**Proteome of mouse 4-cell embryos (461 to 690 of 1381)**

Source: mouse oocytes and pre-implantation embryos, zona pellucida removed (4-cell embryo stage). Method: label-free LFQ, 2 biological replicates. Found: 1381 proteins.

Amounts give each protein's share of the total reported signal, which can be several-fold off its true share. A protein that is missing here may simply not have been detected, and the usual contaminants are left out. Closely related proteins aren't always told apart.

Ras-related protein Rap-1b (Rap1b): 140 ppm; Tripeptidyl-peptidase 2 (Tpp2): 140 ppm; Glutaredoxin-3 (Glrx3): 130 ppm; F-actin-capping protein subunit alpha-2 (Capza2): 130 ppm; Adenylyl cyclase-associated protein 1 (Cap1): 130 ppm; Persulfide dioxygenase ETHE1, mitochondrial (Ethe1): 130 ppm; Heterogeneous nuclear ribonucleoprotein K (Hnrnpk): 130 ppm; Microtubule-associated protein RP/EB family member 1 (Mapre1): 130 ppm; Alkaline phosphatase, germ cell type (Alpg): 130 ppm; Glyoxylate reductase/hydroxypyruvate reductase (Grhpr): 130 ppm; Cysteine dioxygenase type 1 (Cdo1): 130 ppm.
Carbonyl reductase [NADPH] 1 (Cbr1): 130 ppm; NAD-dependent malic enzyme, mitochondrial (Me2): 130 ppm; Chloride intracellular channel protein 4 (Clic4): 130 ppm; Synaptic vesicle membrane protein VAT-1 homolog (Vat1): 130 ppm; Proteasome subunit beta type-3 (Psmb3): 130 ppm; KH homology domain-containing protein 1C (Khdc1c/Khdc1a): 130 ppm; Heterogeneous nuclear ribonucleoprotein A3 (Hnrnpa3): 130 ppm; Apoptosis-inducing factor 1, mitochondrial (Aifm1): 130 ppm; Prefoldin subunit 3 (Vbp1): 130 ppm; Spermidine synthase (Srm): 130 ppm; Adenosine 5'-monophosphoramidase HINT1 (Hint1): 130 ppm, seen in 1 of 2.
T-cell leukemia/lymphoma protein 1A (Tcl1a): 130 ppm; Microtubule-associated protein RP/EB family member 2 (Mapre2): 130 ppm; Protein phosphatase 1 regulatory subunit 7 (Ppp1r7): 130 ppm; Proteasome subunit beta type-1 (Psmb1): 130 ppm; Methionine adenosyltransferase 2 subunit beta (Mat2b): 130 ppm; Sodium/potassium-transporting ATPase subunit alpha-1 (Atp1a1): 130 ppm; Cell division control protein 42 homolog (Cdc42): 120 ppm; Importin-8 (Ipo8): 120 ppm; E3 ubiquitin-protein ligase RBX1 (Rbx1): 120 ppm; Cytochrome c oxidase subunit NDUFA4 (Ndufa4): 120 ppm, seen in 1 of 2; Transportin-1 (Tnpo1): 120 ppm.
Nucleosome assembly protein 1-like 1 (Nap1l1): 120 ppm; Vacuolar protein sorting-associated protein 35 (Vps35): 120 ppm; WD repeat-containing protein 82 (Wdr82): 120 ppm; Large ribosomal subunit protein uL1 (Rpl10a): 120 ppm; Cyclin-dependent kinase 5 (Cdk5): 120 ppm; Small ribosomal subunit protein uS8 (Rps15a): 120 ppm; ATP synthase peripheral stalk subunit d, mitochondrial (Atp5pd): 120 ppm; Pyruvate dehydrogenase E1 component subunit alpha, somatic form, mitochondrial (Pdha1): 120 ppm; Eukaryotic translation initiation factor 6 (Eif6): 120 ppm; Ras-related protein Rab-10 (Rab10): 120 ppm; Eukaryotic translation initiation factor 1A, X-chromosomal (Eif1ax/Eif1a): 120 ppm.
Glutathione peroxidase 1 (Gpx1): 120 ppm; Ubiquitin-conjugating enzyme E2 variant 1 (Ube2v1): 120 ppm; 14 kDa phosphohistidine phosphatase (Phpt1): 120 ppm; 2-amino-3-ketobutyrate coenzyme A ligase, mitochondrial (Gcat): 120 ppm; Intersectin-2 (Itsn2): 120 ppm; Vesicular integral-membrane protein VIP36 (Lman2): 120 ppm; 26S proteasome regulatory subunit 7 (Psmc2): 110 ppm; V-type proton ATPase subunit E 1 (Atp6v1e1): 110 ppm; Dynamin-like GTPase OPA1, mitochondrial (Opa1): 110 ppm; CCHC-type zinc finger nucleic acid binding protein (Cnbp): 110 ppm; Mitochondrial import inner membrane translocase subunit TIM44 (Timm44): 110 ppm.
Cytochrome c oxidase subunit 2 (Mtco2): 110 ppm; Small ribosomal subunit protein eS1 (Rps3a): 110 ppm; Guanylyl cyclase-activating protein 1 (Guca1a): 110 ppm, seen in 1 of 2; Glycerol-3-phosphate dehydrogenase 1-like protein (Gpd1l): 110 ppm; FACT complex subunit SPT16 (Supt16h): 110 ppm; GMP synthase [glutamine-hydrolyzing] (Gmps): 110 ppm; NAD kinase 2, mitochondrial (Nadk2): 110 ppm; Aconitate hydratase, mitochondrial (Aco2): 110 ppm; UMP-CMP kinase (Cmpk1): 110 ppm; Puromycin-sensitive aminopeptidase (Npepps): 110 ppm; 6-phosphogluconate dehydrogenase, decarboxylating (Pgd): 110 ppm.
Actin-related protein 2/3 complex subunit 2 (Arpc2): 110 ppm; Neutral alpha-glucosidase AB (Ganab): 110 ppm; Large ribosomal subunit protein eL27 (Rpl27): 110 ppm; Eukaryotic translation initiation factor 2 subunit 2 (Eif2s2): 110 ppm; Ras-related protein Rab-18 (Rab18): 110 ppm; V-type proton ATPase subunit d 1 (Atp6v0d1): 110 ppm; Coatomer subunit epsilon (Cope): 110 ppm; Methylmalonate-semialdehyde/malonate-semialdehyde dehydrogenase [acylating], mitochondrial (Aldh6a1): 110 ppm; MMS19 nucleotide excision repair protein homolog (Mms19): 110 ppm; Tubulin--tyrosine ligase-like protein 12 (Ttll12): 110 ppm; Small ribosomal subunit protein uS10 (Rps20): 110 ppm.
Ubiquitin carboxyl-terminal hydrolase 7 (Usp7): 110 ppm; 26S proteasome non-ATPase regulatory subunit 3 (Psmd3): 110 ppm; Actin, alpha skeletal muscle (Acta1/Actc1/Actg2/…): 110 ppm, seen in 1 of 2; Tether containing UBX domain for GLUT4 (Aspscr1): 110 ppm; Striatin (Strn): 110 ppm; Ribulose-phosphate 3-epimerase (Rpe): 110 ppm; Histone-binding protein RBBP7 (Rbbp7): 100 ppm; Superoxide dismutase [Mn], mitochondrial (Sod2): 100 ppm; Large ribosomal subunit protein eL14 (Rpl14): 100 ppm; Pyridoxal kinase (Pdxk): 100 ppm; DCN1-like protein 1 (Dcun1d1): 100 ppm.
Cullin-3 (Cul3): 100 ppm; ADP-ribosylation factor-like protein 8A (Arl8a): 100 ppm, seen in 1 of 2; Electron transfer flavoprotein subunit alpha, mitochondrial (Etfa): 100 ppm; Pantothenate kinase 2, mitochondrial (Pank2): 100 ppm; Choline dehydrogenase, mitochondrial (Chdh): 100 ppm; Protein FAM162A (Fam162a): 100 ppm; Armadillo repeat-containing protein 10 (Armc10): 100 ppm; Proteasome subunit beta type-4 (Psmb4): 100 ppm; Heterogeneous nuclear ribonucleoprotein U (Hnrnpu): 100 ppm; Eukaryotic translation initiation factor 3 subunit L (Eif3l): 100 ppm; CXXC motif containing zinc binding protein (Czib): 100 ppm.
Hippocalcin-like protein 1 (Hpcal1): 99 ppm; S-methyl-5'-thioadenosine phosphorylase (Mtap): 99 ppm; Small ribosomal subunit protein eS12 (Rps12): 99 ppm; Endoplasmic reticulum resident protein 29 (Erp29): 98 ppm; F-actin-capping protein subunit alpha-1 (Capza1): 98 ppm; Developmental pluripotency-associated protein 3 (Dppa3): 97 ppm; U6 snRNA-associated Sm-like protein LSm2 (Lsm2): 96 ppm; Calcium uptake protein 2, mitochondrial (Micu2): 95 ppm; Jupiter microtubule associated homolog 2 (Jpt2): 95 ppm; SUMO-conjugating enzyme UBC9 (Ube2i): 94 ppm; Histidine--tRNA ligase, cytoplasmic (Hars1): 94 ppm.
Sterol carrier protein 2 (Scp2): 94 ppm; Serine--tRNA ligase, cytoplasmic (Sars1): 94 ppm; Heterogeneous nuclear ribonucleoproteins C1/C2 (Hnrnpc): 93 ppm; Actin-related protein 2 (Actr2): 93 ppm; Heterogeneous nuclear ribonucleoprotein A/B (Hnrnpab): 92 ppm; RuvB-like 1 (Ruvbl1): 92 ppm; Hypoxanthine-guanine phosphoribosyltransferase (Hprt1): 92 ppm; Acyl-coenzyme A thioesterase 8 (Acot8): 91 ppm; Glucose 1,6-bisphosphate synthase (Pgm2l1): 91 ppm; Eukaryotic translation initiation factor 4 gamma 1 (Eif4g1): 91 ppm; MICOS complex subunit Mic25 (Chchd6): 91 ppm.
Thioredoxin-like protein 1 (Txnl1): 91 ppm; Serine/threonine-protein phosphatase 5 (Ppp5c): 90 ppm; Sorting and assembly machinery component 50 homolog (Samm50): 90 ppm; 6-phosphogluconolactonase (Pgls): 90 ppm; Histone acetyltransferase type B catalytic subunit (Hat1): 90 ppm; Elongation factor 1-beta (Eef1b): 90 ppm; 3-ketoacyl-CoA thiolase A, peroxisomal (Acaa1a): 89 ppm; Protein CDV3 (Cdv3): 88 ppm; Sec1 family domain-containing protein 1 (Scfd1): 88 ppm; 26S proteasome regulatory subunit 4 (Psmc1): 87 ppm; ATP-dependent RNA helicase DDX1 (Ddx1): 87 ppm.
Actin-related protein 2/3 complex subunit 3 (Arpc3): 87 ppm; Cytochrome c1, heme protein, mitochondrial (Cyc1): 86 ppm; Transferrin receptor protein 1 (Tfrc): 86 ppm; Immunoglobulin-binding protein 1 (Igbp1): 86 ppm; Syntaxin-12 (Stx12): 85 ppm; Alpha-actinin-1 (Actn1): 85 ppm; Importin-7 (Ipo7): 85 ppm; SH3 domain-binding glutamic acid-rich-like protein 3 (Sh3bgrl3): 85 ppm; Stomatin (Stom): 85 ppm; Calcium-transporting ATPase type 2C member 1 (Atp2c1): 84 ppm; Signal transducer and activator of transcription 3 (Stat3): 84 ppm.
V-type proton ATPase subunit C 1 (Atp6v1c1): 84 ppm; Actin-related protein 2/3 complex subunit 1B (Arpc1b): 84 ppm; DNA-directed RNA polymerase II subunit RPB4 (Polr2d): 84 ppm; Profilin-2 (Pfn2): 83 ppm; Serine/threonine-protein phosphatase PGAM5, mitochondrial (Pgam5): 82 ppm; Phosphatidylinositol-3-phosphatase SAC1 (Sacm1l): 82 ppm; Probable ATP-dependent RNA helicase DDX5 (Ddx5): 81 ppm; Peptidyl-prolyl cis-trans isomerase FKBP2 (Fkbp2): 81 ppm; Glutamine synthetase (Glul): 81 ppm; Serine/threonine-protein phosphatase 2A catalytic subunit alpha isoform (Ppp2ca): 80 ppm; DnaJ homolog subfamily A member 3, mitochondrial (Dnaja3): 80 ppm.
Protein-L-isoaspartate(D-aspartate) O-methyltransferase (Pcmt1): 80 ppm; Enoyl-CoA delta isomerase 1, mitochondrial (Eci1): 80 ppm; Succinate dehydrogenase [ubiquinone] iron-sulfur subunit, mitochondrial (Sdhb): 80 ppm; Vacuolar ATPase assembly integral membrane protein Vma21 (Vma21): 80 ppm; Tubulin-specific chaperone D (Tbcd): 80 ppm; Alanine--tRNA ligase, cytoplasmic (Aars1): 80 ppm; Monofunctional C1-tetrahydrofolate synthase, mitochondrial (Mthfd1l): 80 ppm; Ras-related protein Rab-22A (Rab22a): 79 ppm; E3 ubiquitin-protein ligase ARIH1 (Arih1): 79 ppm; Phospholipase D1 (Pld1): 79 ppm; Translin (Tsn): 79 ppm.
Cytosolic iron-sulfur assembly component 2B (Ciao2b): 79 ppm; Tripartite motif-containing protein 43B (Trim43b): 78 ppm; Eukaryotic elongation factor 2 kinase (Eef2k): 78 ppm; Toll-like receptor 13 (Tlr13): 78 ppm, seen in 1 of 2; 2-iminobutanoate/2-iminopropanoate deaminase (Rida): 78 ppm; Phospholipid hydroperoxide glutathione peroxidase GPX4 (Gpx4): 78 ppm; Large ribosomal subunit protein eL20 (Rpl18a): 78 ppm; 26S proteasome regulatory subunit 6B (Psmc4): 78 ppm; Cysteine and glycine-rich protein 1 (Csrp1): 78 ppm; Serine/arginine-rich splicing factor 3 (Srsf3): 78 ppm; ADP-ribosylation factor-like protein 1 (Arl1): 77 ppm.
Malectin (Mlec): 77 ppm; Vacuolar protein sorting-associated protein VTA1 homolog (Vta1): 77 ppm; Unconventional myosin-VI (Myo6): 77 ppm; Myotrophin (Mtpn): 76 ppm, seen in 1 of 2; 26S proteasome regulatory subunit 10B (Psmc6): 76 ppm; U6 snRNA-associated Sm-like protein LSm6 (Lsm6): 76 ppm, seen in 1 of 2; Vacuolar protein sorting-associated protein 26A (Vps26a): 75 ppm; Isocitrate dehydrogenase [NAD] subunit gamma 1, mitochondrial (Idh3g): 75 ppm; Vacuolar protein sorting-associated protein 29 (Vps29): 75 ppm; Importin-9 (Ipo9): 75 ppm; Glycerol kinase (Gk): 75 ppm.
WD repeat-containing protein 5 (Wdr5): 74 ppm; Calcium/calmodulin-dependent protein kinase type II subunit gamma (Camk2g): 74 ppm; Large ribosomal subunit protein P2 (Rplp2): 73 ppm, seen in 1 of 2; Cingulin (Cgn): 73 ppm; Prefoldin subunit 6 (Pfdn6): 73 ppm; Sorting nexin-3 (Snx3): 73 ppm; Small ribosomal subunit protein eS7 (Rps7): 73 ppm; Vacuolar ATPase assembly protein VMA12 (Vma12): 72 ppm; NADH dehydrogenase [ubiquinone] iron-sulfur protein 3, mitochondrial (Ndufs3): 72 ppm; Succinate--CoA ligase [ADP-forming] subunit beta, mitochondrial (Sucla2): 72 ppm; Spliceosome associated factor 3, U4/U6 recycling protein (Sart3): 72 ppm.
RNA-splicing ligase RtcB homolog (Rtcb): 72 ppm; Small ribosomal subunit protein eS17 (Rps17): 72 ppm; Ubiquitin-conjugating enzyme E2 S (Ube2s): 71 ppm; Casein kinase II subunit alpha (Csnk2a1): 70 ppm; Delta-aminolevulinic acid dehydratase (Alad): 70 ppm; Histone H2A type 2-C (H2ac20/Hist2h2aa1): 70 ppm; Lysophospholipase-like protein 1 (Lyplal1): 70 ppm; Ras GTPase-activating-like protein IQGAP1 (Iqgap1): 70 ppm; Ubiquitin carboxyl-terminal hydrolase 28 (Usp28): 69 ppm; Peroxisomal membrane protein 11B (Pex11b): 69 ppm; Glutamate dehydrogenase 1, mitochondrial (Glud1): 69 ppm.
Small ribosomal subunit protein eS10 (Rps10): 69 ppm, seen in 1 of 2; ATP-dependent 6-phosphofructokinase, liver type (Pfkl): 69 ppm; Ras-related protein Rab-3A (Rab3a): 69 ppm; SUMO-activating enzyme subunit 1 (Sae1): 68 ppm; Acidic leucine-rich nuclear phosphoprotein 32 family member B (Anp32b): 68 ppm; Probable E3 ubiquitin-protein ligase DTX2 (Dtx2): 68 ppm; Nuclear pore complex protein Nup93 (Nup93): 68 ppm; Serine protease HTRA2, mitochondrial (Htra2): 68 ppm; ADP-ribosylation factor-like protein 2 (Arl2): 68 ppm; 26S proteasome regulatory subunit 8 (Psmc5): 67 ppm; Mitochondrial fission 1 protein (Fis1): 67 ppm.
Mitochondrial proton/calcium exchanger protein (Letm1): 67 ppm; Dual specificity mitogen-activated protein kinase kinase 4 (Map2k4): 67 ppm; Neurolysin, mitochondrial (Nln): 67 ppm; Brefeldin A-inhibited guanine nucleotide-exchange protein 2 (Arfgef2): 67 ppm, seen in 1 of 2; Coatomer subunit gamma-2 (Copg2): 67 ppm; ATP synthase F(0) complex subunit e, mitochondrial (Atp5me): 67 ppm, seen in 1 of 2; Oocyte-secreted protein 1 (Oosp1): 67 ppm; 26S proteasome non-ATPase regulatory subunit 13 (Psmd13): 66 ppm; Bifunctional purine biosynthesis protein ATIC (Atic): 66 ppm; 26S proteasome non-ATPase regulatory subunit 6 (Psmd6): 66 ppm.